**Sh3pxd2a SH3 and PX domain-containing protein 2A isoform X1, Cavia porcellus [XP_003474992.1]**

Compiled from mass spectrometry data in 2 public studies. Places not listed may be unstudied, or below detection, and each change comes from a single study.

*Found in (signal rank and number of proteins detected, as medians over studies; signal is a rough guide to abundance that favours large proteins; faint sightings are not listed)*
choroid	rank 4600 of 6700 (1 study)

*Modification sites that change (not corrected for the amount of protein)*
S406 phosphorylation (XP_003474992.1): left ventricle free wall of guinea pig hearts; SB p38 inhibitor treatment vs no inhibitor, both in aortic constriction plus isoproterenol heart failure: 1.4-fold higher (n=4)
S421 phosphorylation (XP_003474992.1): left ventricle free wall of guinea pig hearts; SB p38 inhibitor treatment vs no inhibitor, both in aortic constriction plus isoproterenol heart failure: 1.9-fold higher (n=4)
S723 phosphorylation (XP_003474992.1): left ventricle free wall of guinea pig hearts; aortic constriction plus isoproterenol heart failure vs sham control: 2.3-fold higher (n=4)
S998 phosphorylation (XP_003474992.1): left ventricle free wall of guinea pig hearts; SB p38 inhibitor treatment vs no inhibitor, both in aortic constriction plus isoproterenol heart failure: 1.4-fold higher (n=4)